== Glycine max LOC100811024 Reticulon-like protein [C6TGW1] ==

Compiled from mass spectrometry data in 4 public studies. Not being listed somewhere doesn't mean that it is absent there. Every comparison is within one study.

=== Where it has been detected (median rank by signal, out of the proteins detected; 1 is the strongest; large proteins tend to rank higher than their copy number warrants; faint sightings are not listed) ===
  tempeh (microbial community with Glycine max): #170 of 1100 (1 study)
  tofu: #430 of 1300 (1 study)
  seed: #920 of 3500 (1 study)
  alternative protein food: #1200 of 4300 (1 study)
  miso (microbial community with Glycine max): #800 of 1200 (1 study)
  leaf: #4000 of 7200 (1 study)